**Dnajc17 – DnaJ homolog subfamily C member 17, Mus musculus**

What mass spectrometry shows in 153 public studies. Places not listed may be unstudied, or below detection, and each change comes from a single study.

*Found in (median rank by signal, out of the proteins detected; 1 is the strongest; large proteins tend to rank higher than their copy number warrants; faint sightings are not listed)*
  immortalized macrophages; #1200 of 4900 (1 study)
  pancreas; #1800 of 7900 (1 study)
  pluripotent stem cells; #1900 of 7000 (1 study)
  neuroblastoma tumor; #2100 of 8200 (2 studies, 1800 to 2500)
  activated CD4+ T cells; #1900 of 4600 (2 studies, 1500 to 2300)
  hematopoietic progenitor cells; #2300 of 6600 (1 study)
  naive CD4+ T cells; #1900 of 4200 (2 studies, 1500 to 2300)
  CGR8 cells; #2500 of 6000 (1 study)
  femur; #2600 of 6200 (1 study)
  MIN6 cells; #3000 of 8300 (1 study)
  spermatocytes; #2800 of 7000 (1 study)
  anterior presomitic mesoderm; #2900 of 7500 (1 study)
  astrocytes; #2500 of 5500 (1 study)
  pelvis; #2700 of 6100 (1 study)
  ML-1 cells; #2900 of 7000 (1 study)
  forearm bone; #2800 of 6400 (1 study)
  C2C12 myotubes; #2100 of 3600 (1 study)
  head; #2700 of 5800 (1 study)
  somites; #3200 of 7500 (1 study)
  pancreatic cancer organoids; #2600 of 5100 (1 study)
  embryo head; #3200 of 7400 (1 study)
  retinal progenitor cells; #2600 of 4700 (1 study)
  posterior presomitic mesoderm; #3200 of 7400 (1 study)
  IMG microglial cells; #3400 of 8100 (1 study)
  Th17 cells; #2900 of 6000 (1 study)
  immortalized bone marrow-derived macrophages; #2800 of 5400 (2 studies, 1600 to 4000)
  lung adenocarcinoma cells; #2900 of 5500 (1 study)
  pancreatic epithelial cells; #2900 of 5400 (1 study)
  spermatogonia; #3400 of 7300 (1 study)
  embryonic stem cells; #2900 of 5200 (19 studies, middle half 2500 to 3100)
  embryo; #3000 of 5700 (1 study)
  dorsal root ganglion; #3800 of 8800 (2 studies, 900 to 6800)
  BV-2 cells; #3500 of 7100 (2 studies, 2400 to 4500)
  E0771 cells; #3200 of 6000 (1 study)
  kidney glomerulus; #3900 of 8800 (1 study)
  hepatoma cells; #3900 of 8600 (1 study)
  CD8+ T cells; #3500 of 6800 (9 studies, middle half 3200 to 3900)
  activated B cells; #3800 of 7800 (2 studies, 3600 to 3900)
  gastruloids; #3000 of 5000 (1 study)
  induced regulatory T cells; #2600 of 3800 (1 study)
  round spermatids; #3400 of 6100 (2 studies, 3300 to 3400)
  retina; #3000 of 4600 (6 studies, 1200 to 3500)
  CD4+ T cells; #3700 of 7100 (5 studies, 2700 to 3700)
  B cells; #3700 of 7000 (2 studies, 3400 to 3900)
  MEF cells; #3200 of 5100 (1 study)
  spleen; #4100 of 8300 (5 studies, 2600 to 5200)
  NIH-3T3 cells; #3700 of 6800 (3 studies, 3600 to 4100)
  glomerulus; #3800 of 7400 (2 studies, 2500 to 5100)
  cortical neurons; #3700 of 6900 (3 studies, 2700 to 3900)
  podocytes; #3900 of 7400 (1 study)
  mIMCD3 cells; #3300 of 5400 (1 study)
  RAW264.7 cells; #3600 of 6200 (1 study)
  microglia; #3600 of 6300 (5 studies, 3500 to 4800)
  calvaria; #3100 of 4600 (1 study)
  Hepa 1-6 cells; #4100 of 7800 (1 study)
  neocortex; #3400 of 5100 (1 study)
  peritoneal mast cells; #3200 of 4700 (1 study)
  cytotoxic T cells; #3800 of 6300 (4 studies, 3500 to 4300)
  Neuro-2a cells; #4100 of 7200 (2 studies, 3900 to 4300)
  primary neurons; #4700 of 9200 (1 study)
  spinal cord stem cell cultures; #4300 of 7700 (1 study)
  J774A.1 cells; #3800 of 5900 (1 study)
  B16-F10 cells; #4200 of 7400 (1 study)
  thymus; #4400 of 7900 (2 studies, 3900 to 4900)
  testis; #4600 of 8400 (3 studies, 3400 to 5400)
  primary myoblasts; #3900 of 6000 (1 study)
  mast cells; #4100 of 6600 (1 study)
  intestine; #4500 of 7800 (2 studies, 3800 to 5100)
  bone marrow-derived macrophages; #4600 of 8000 (2 studies, 3600 to 5500)
  lung; #4400 of 7400 (4 studies, 1900 to 5900)
  blood progenitor cells; #4700 of 8300 (1 study)
  cerebral cortex; #4400 of 7000 (3 studies, 3600 to 5000)
  Ba/F3 cells; #4000 of 5700 (1 study)
  fibroblasts; #4700 of 7900 (1 study)
  ovary; #4700 of 7900 (1 study)
  cardiac outflow tract; #4300 of 6200 (1 study)
  embryonic fibroblasts; #4500 of 6800 (9 studies, middle half 3500 to 4700)
  lymph node T cells; #4600 of 7000 (1 study)
  MutuDC cells; #4500 of 6400 (1 study)
  hippocampus; #4600 of 6800 (1 study)
  colon; #5500 of 9400 (2 studies, 4800 to 6200)
  C2C12 cells; #4900 of 7200 (1 study)
  brain; #5000 of 7600 (2 studies, 4000 to 6100)
  T cells; #5000 of 7400 (1 study)
  glomeruli; #5800 of 9700 (1 study)
  striatum; #6000 of 8800 (1 study)

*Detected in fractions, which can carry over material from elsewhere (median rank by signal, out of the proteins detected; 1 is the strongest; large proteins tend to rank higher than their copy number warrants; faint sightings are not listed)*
  embryonic stem cells, chromatin; #1300 of 6100 (2 studies, 1300 to 1400)
  embryonic stem cells, nucleus; #1400 of 5400 (2 studies, 1100 to 1600)

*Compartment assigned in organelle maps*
  nucleus, non-chromatin; E14TG2a cells
  nucleus; liver

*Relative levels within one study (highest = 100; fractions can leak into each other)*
  microglia 100, BV-2 cells 59, cultured microglia 14
  dorsal root ganglion 100, paw skin 7, sciatic nerve 6, dorsal spinal cord 2

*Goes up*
  leukemia with heterozygous mutant IL7R vs control pro/pre-B cells — sorted CD45-intermediate B220-intermediate IgM-negative pro- and pre-B cell precursors from bone marrow of mice — 1.8× (n=3)
  leukemia with homozygous mutant IL7R vs control pro/pre-B cells — sorted CD45-intermediate B220-intermediate IgM-negative pro- and pre-B cell precursors from bone marrow of mice — 2.1× (n=3)
  day 3 vs day 0 of reprogramming, wild-type — mouse embryonic fibroblasts and early iPSC colonies during reprogramming with Yamanaka factors — 1.8× (n=3)
  day 3 vs day 0 of reprogramming, CYLD-deficient — mouse embryonic fibroblasts and early iPSC colonies during reprogramming with Yamanaka factors — 2.2× (n=3)
  32 °C vs 37 °C, both in 350 mOsm/l medium — quiescent primary lung fibroblasts from mice, grown to confluence in culture — 1.5× (n=2)

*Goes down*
  TLR9 ligand added vs none, in wild-type B cells stimulated with anti-IgM and anti-CD40 — splenic CD23+ B cells from mice, purified and stimulated in vitro — 1.4× (n=4)
  TLR9 ligand added vs none, in Rock1 knockout B cells stimulated with anti-IgM and anti-CD40 — splenic CD23+ B cells from mice, purified and stimulated in vitro — 1.4× (n=4)
  Compound 27 Elovl1 inhibitor (5 days) vs vehicle — cytoplasmic fraction of bone marrow cells from INR leukemic mice co-cultured with bone marrow endothelial cells — 1.6× (n=3)
  4 weeks vs 1 week of age — brain of C57BL/6J mice — 2.2× (n=9)
  sorafenib vs DMSO — C2C12 mouse myotubes — 2× (n=3)
  CD3/CD28 activation for 48 h vs non-stimulated, empty vector — primary CD4+ T cells from mice transduced with an empty vector — 1.9× (n=4)
  CYLD-deficient vs wild-type, day 3 of reprogramming — mouse embryonic fibroblasts and early iPSC colonies during reprogramming with Yamanaka factors — 2.2× (n=3)
  CYLD-deficient vs wild-type, day 4 of reprogramming — mouse embryonic fibroblasts and early iPSC colonies during reprogramming with Yamanaka factors — 1.9× (n=3)
  120 h vs 0 h — mouse embryonic stem cell-derived gastruloids — 1.6× (n=3)
  4 weeks vs 1 week of age — kidney of C57BL/6J mice — 2× (n=10)
  IgE, IL-4 and IL-33 vs untreated — cultured primary mouse mast cells — 1.5× (n=4)
  osmotic stress (sucrose 450 mosm/L, 24 h) vs control medium, both mock transfected — mouse embryonic fibroblast (MEF) cells — 2× (n=5)
  24 h 2D culture of primary hepatocytes vs whole liver — primary hepatocytes isolated from liver of adult male C57BL/6NTac mice and 2D-cultured vs liver of adult male C57BL/6NTac mice — 3.6× (n=8)
  PKC-alpha knockout vs wild type, both treated with PMA — retinas of adult mice treated ex vivo with phorbol ester (PMA) — 3.1× (n=4)
  imiquimod with vehicle gel vs vehicle gel only — back skin of adult mice — 1.7× (n=6)

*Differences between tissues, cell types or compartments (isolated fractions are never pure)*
  dorsal spinal cord vs dorsal root ganglia — Mus musculus — 50× lower (n=6)

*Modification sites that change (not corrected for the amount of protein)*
  S112 phosphorylation (Q91WT4): EPO vs untreated, wild-type JAK2 — mouse Ba/F3 pro-B cells expressing JAK2 — quantified only in WT EPO (n=4)
  S112 phosphorylation (Q91WT4): HBSS starvation (1 h) vs fed DMEM, in ULK1-re-expressing cells — ULK1/ULK2 double knockout mouse embryonic fibroblasts — 1.6× higher (n=5)